PC O-22:1_18:1

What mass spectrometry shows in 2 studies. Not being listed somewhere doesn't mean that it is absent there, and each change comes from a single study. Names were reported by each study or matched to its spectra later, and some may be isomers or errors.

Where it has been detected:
• HEK293 cells (Homo sapiens)  1 study
• MIA PaCa-2 cells (Homo sapiens)  1 study

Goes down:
• human MiaPaCa2 pancreatic cancer cells; gemcitabine-resistant vs control: 2.1× (n=3)